# Mus musculus Fdxr, NADPH:adrenodoxin oxidoreductase, mitochondrial (entries 1 to 168 of 337)

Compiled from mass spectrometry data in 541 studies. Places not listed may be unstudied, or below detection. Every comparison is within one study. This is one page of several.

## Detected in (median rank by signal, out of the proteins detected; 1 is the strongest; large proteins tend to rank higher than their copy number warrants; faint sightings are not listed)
• Y1 cells [no. 57 of 3400 (1 study)]
• granulosa cells [no. 100 of 3200 (1 study)]
• ovary [no. 330 of 6900 (2 studies, 80 to 580)]
• orthotopic ovarian tumor [no. 180 of 930 (1 study)]
• intestinal epithelial cells [no. 590 of 7300 (1 study)]
• induced regulatory T cells [no. 470 of 3800 (1 study)]
• testis [no. 670 of 5200 (9 studies, middle half 450 to 780)]
• type II pneumocytes [no. 470 of 1600 (1 study)]
• mini-oocytes [no. 940 of 6000 (1 study)]
• activated CD4+ T cells [no. 890 of 4600 (2 studies, 780 to 1000)]
• naive CD4+ T cells [no. 810 of 3500 (4 studies, 550 to 1100)]
• kidney tubules [no. 1100 of 6100 (2 studies, 1000 to 1200)]
• CD4+ T cells [no. 1200 of 6600 (8 studies, middle half 1000 to 2000)]
• spleen B cells [no. 1300 of 5900 (2 studies, 1200 to 1400)]
• reprogrammed hepatocytes [no. 1100 of 3800 (1 study)]
• spleen T cells [no. 990 of 3300 (1 study)]
• T cells [no. 1300 of 6100 (3 studies, 1100 to 2700)]
• Neuro-2a cells [no. 1200 of 5200 (4 studies, 980 to 2100)]
• B cells [no. 1300 of 6000 (3 studies, 700 to 3700)]
• NSC-34 cells [no. 1400 of 6300 (1 study)]
• lymph node fibroblastic reticular cells [no. 930 of 2800 (1 study)]
• midbrain [no. 1300 of 5100 (1 study)]
• splenic red pulp macrophages [no. 1500 of 6400 (1 study)]
• hepatocytes [no. 1500 of 6600 (3 studies, 810 to 2000)]
• N9 microglia [no. 1500 of 6300 (1 study)]
• heart left ventricle [no. 1200 of 4600 (4 studies, 740 to 1500)]
• activated B cells [no. 1600 of 7800 (2 studies, 1300 to 1900)]
• intestinal crypts [no. 1200 of 4100 (1 study)]
• CGR8 cells [no. 1500 of 6000 (1 study)]
• left ventricle [no. 1300 of 4800 (5 studies, 900 to 1600)]
• brown adipose tissue [no. 1200 of 3800 (12 studies, middle half 900 to 1300)]
• lymph node T cells [no. 1600 of 7000 (1 study)]
• liver [no. 1400 of 4800 (85 studies, middle half 1100 to 1500)]
• colon epithelium (Mus musculus with Citrobacter rodentium) [no. 1600 of 6300 (1 study)]
• hematopoietic progenitor cells [no. 1600 of 6600 (1 study)]
• natural killer cells [no. 1400 of 4600 (2 studies, 1300 to 1400)]
• lung fibroblasts [no. 1700 of 7100 (1 study)]
• distal colon [no. 1600 of 6000 (1 study)]
• cardiomyocytes [no. 1300 of 3900 (2 studies, 1100 to 1500)]
• marginal zone B cells [no. 1400 of 4900 (1 study)]
• splenic marginal zone B cells [no. 1500 of 4900 (1 study)]
• LLC cells [no. 1500 of 5500 (1 study)]
• C2C12 myotubes [no. 1300 of 3800 (3 studies, 1000 to 2400)]
• naive CD8+ T cells [no. 1400 of 4700 (2 studies, 1400 to 1500)]
• osteoclasts [no. 1200 of 3400 (1 study)]
• adipose tissue [no. 1700 of 6500 (1 study)]
• blood basophils [no. 1300 of 3700 (1 study)]
• LM3 cells [no. 1600 of 5800 (1 study)]
• proximal colon [no. 1700 of 5900 (1 study)]
• blood progenitor cells [no. 2000 of 8300 (1 study)]
• dentate gyrus [no. 1400 of 3800 (2 studies, 1200 to 1500)]
• CD8+ T cells [no. 1800 of 6500 (14 studies, middle half 1300 to 2000)]
• spleen [no. 1800 of 6300 (12 studies, middle half 1500 to 2100)]
• J774A.1 cells [no. 1700 of 5900 (1 study)]
• dorsal root ganglion [no. 2100 of 8800 (2 studies, 1800 to 2500)]
• Ba/F3 cells [no. 1600 of 4900 (3 studies, 1400 to 1900)]
• peritoneal mast cells [no. 1600 of 4700 (1 study)]
• small intestine epithelium [no. 1600 of 4900 (1 study)]
• astrocytes [no. 1900 of 6800 (2 studies, 670 to 3100)]
• Th17 cells [no. 1600 of 4600 (2 studies, 1100 to 2000)]
• mIMCD-3 cells [no. 1600 of 5100 (2 studies, 810 to 2500)]
• visceral adipose tissue [no. 1800 of 6300 (2 studies, 1300 to 2400)]
• gastric epithelial cells [no. 1500 of 4400 (1 study)]
• MEF cells [no. 1700 of 5100 (1 study)]
• stomach [no. 2100 of 7700 (3 studies, 1600 to 3900)]
• right atrium [no. 1800 of 5500 (2 studies, 1600 to 1900)]
• left atrium [no. 1700 of 5300 (2 studies, 1600 to 1800)]
• hepatoma cells [no. 2200 of 8600 (1 study)]
• γδT17 cells [no. 1900 of 6100 (1 study)]
• large intestine [no. 2000 of 7300 (1 study)]
• right ventricle [no. 1700 of 4900 (3 studies, 1400 to 1700)]
• bone marrow [no. 1900 of 6200 (3 studies, 1500 to 2600)]
• colon epithelial cells [no. 1800 of 5800 (4 studies, 1200 to 2200)]
• heart [no. 1600 of 4200 (26 studies, middle half 1300 to 1900)]
• submandibular gland [no. 1500 of 3900 (1 study)]
• activated splenocytes [no. 1700 of 5000 (1 study)]
• cytotoxic T cells [no. 2000 of 6600 (5 studies, 1600 to 2600)]
• cultured hippocampal neurons [no. 1600 of 4400 (1 study)]
• IMG microglial cells [no. 2200 of 7700 (2 studies, 1900 to 2400)]
• primary hepatocytes [no. 1700 of 4900 (2 studies, 1400 to 2000)]
• heart infarct border zone [no. 1300 of 2900 (1 study)]
• pancreatic epithelial cells [no. 1800 of 5400 (1 study)]
• sperm [no. 1600 of 4200 (3 studies, 1200 to 2400)]
• spermatogonia [no. 1900 of 5900 (2 studies, 1900 to 2000)]
• MIN6 cells [no. 2300 of 8300 (1 study)]
• ileum [no. 2000 of 6100 (1 study)]
• sublingual gland [no. 1600 of 3900 (1 study)]
• leukemia stem cells [no. 2000 of 6100 (2 studies, 1800 to 2200)]
• RAW264.7 cells [no. 1900 of 5300 (3 studies, 1500 to 2600)]
• C2C12 cells [no. 2000 of 6100 (2 studies, 940 to 3100)]
• thymus [no. 2300 of 7800 (3 studies, 1800 to 3200)]
• kidney glomerulus [no. 2400 of 8800 (1 study)]
• GT1-7 cells [no. 1600 of 3700 (1 study)]
• subcutaneous adipose tissue [no. 2100 of 6200 (2 studies, 1400 to 2800)]
• blastocyst [no. 1800 of 4400 (3 studies, 1600 to 2400)]
• EpH4 cells [no. 1100 of 1800 (1 study)]
• fibroblasts [no. 2100 of 6400 (2 studies, 1900 to 2400)]
• AML cells [no. 2000 of 5600 (1 study)]
• lineage-negative bone marrow cells [no. 1700 of 4000 (1 study)]
• lung tumor [no. 2000 of 5500 (1 study)]
• pancreatic cancer cells [no. 2300 of 7100 (1 study)]
• preCFU-E bone marrow progenitors [no. 1800 of 4400 (1 study)]
• splenic CD4+ T cells [no. 1100 of 1700 (1 study)]
• diaphragm [no. 2100 of 6100 (1 study)]
• nucleus accumbens [no. 2000 of 5400 (1 study)]
• kidney cortex [no. 1100 of 1700 (1 study)]
• NCU10K cells [no. 1700 of 3600 (1 study)]
• kidney [no. 2000 of 5200 (24 studies, middle half 1600 to 2300)]
• mast cells [no. 2300 of 6600 (1 study)]
• aorta [no. 1800 of 4200 (2 studies, 1100 to 2500)]
• late 2-cell embryo [no. 2000 of 5200 (2 studies, 1600 to 2400)]
• spinal cord macrophages [no. 2600 of 8400 (1 study)]
• BMA3.1A7 cells [no. 2100 of 5500 (1 study)]
• thalamus [no. 2700 of 8800 (1 study)]
• gonadal white adipocytes [no. 2500 of 7600 (1 study)]
• glomerulus [no. 2100 of 5100 (4 studies, 1600 to 2100)]
• pancreatic islets [no. 2200 of 5900 (5 studies, 1500 to 2800)]
• preMegE bone marrow progenitors [no. 1900 of 4200 (1 study)]
• alveolar type 2 cells [no. 1800 of 3700 (1 study)]
• gonadal adipose tissue [no. 2400 of 6400 (1 study)]
• B16 cells [no. 2200 of 5600 (1 study)]
• forebrain [no. 2600 of 7600 (1 study)]
• peritoneal macrophages [no. 2500 of 6800 (1 study)]
• neuroblastoma tumor [no. 2700 of 8200 (2 studies, 1700 to 3700)]
• inhibitory forebrain neurons [no. 1800 of 3800 (1 study)]
• late 1-cell embryo [no. 2200 of 5200 (2 studies, 1700 to 2700)]
• hypothalamus [no. 2400 of 6200 (6 studies, 2100 to 2800)]
• lung adenocarcinoma cells [no. 2300 of 5500 (1 study)]
• full-grown oocytes [no. 1900 of 3800 (2 studies, 1500 to 2300)]
• pancreas [no. 2700 of 7400 (2 studies, 2400 to 2900)]
• MII oocytes [no. 2200 of 5200 (2 studies, 1900 to 2600)]
• activated T cells [no. 1500 of 2300 (1 study)]
• Hoxb8-FL cells [no. 1600 of 2600 (1 study)]
• cortical thymic epithelial cells [no. 1700 of 2900 (1 study)]
• BV-2 cells [no. 2500 of 6200 (3 studies, 2300 to 3300)]
• preosteoclasts [no. 2300 of 5600 (1 study)]
• colon [no. 2200 of 4800 (7 studies, 1700 to 5800)]
• spinal cord stem cell cultures [no. 2200 of 4900 (1 study)]
• subcutaneous white adipose tissue [no. 2500 of 6100 (3 studies, 2400 to 3300)]
• 3T3-L1 adipocytes [no. 1700 of 3000 (1 study)]
• gastruloids [no. 2200 of 5000 (1 study)]
• intestinal organoids [no. 2300 of 5300 (2 studies, 2200 to 2400)]
• bone marrow pro/pre-B cells [no. 2100 of 4200 (1 study)]
• thoracic aorta [no. 2900 of 7900 (1 study)]
• cecum [no. 2100 of 4200 (1 study)]
• AML12 cells [no. 2500 of 5800 (2 studies, 2400 to 2600)]
• B16-F10 cells [no. 2800 of 7400 (1 study)]
• NIH-3T3 cells [no. 2400 of 5300 (6 studies, 1700 to 3100)]
• glomeruli [no. 3300 of 9700 (1 study)]
• immortalized bone marrow-derived macrophages [no. 2400 of 5100 (3 studies, 1800 to 2600)]
• embryo head [no. 2900 of 7400 (1 study)]
• bEnd.3 cells [no. 2500 of 5300 (2 studies, 2200 to 2700)]
• cerebral cortex [no. 2800 of 6800 (7 studies, 1700 to 3900)]
• lung [no. 2700 of 6300 (13 studies, middle half 2400 to 3300)]
• bone marrow monocytes [no. 2200 of 4100 (1 study)]
• olfactory bulb [no. 2500 of 5200 (2 studies, 1900 to 3000)]
• peritoneal exudate cells [no. 2400 of 4700 (1 study)]
• Purkinje cells [no. 1800 of 2600 (1 study)]
• cancer-associated fibroblasts [no. 2500 of 5500 (1 study)]
• prefrontal cortex [no. 2700 of 6200 (3 studies, 1300 to 3300)]
• oocytes [no. 2100 of 3700 (3 studies, 1800 to 3500)]
• Th2 cells [no. 2900 of 7200 (2 studies, 2500 to 3400)]
• circle of Willis [no. 2200 of 4000 (1 study)]
• liver-recruited macrophages [no. 2300 of 4600 (1 study)]
• sciatic nerve [no. 2800 of 6700 (4 studies, 2100 to 3600)]
• embryonic cerebral cortex [no. 2700 of 6200 (2 studies, 2400 to 3000)]
• forearm bone [no. 2800 of 6400 (1 study)]
• cerebellum [no. 2800 of 6300 (6 studies, 1800 to 3100)]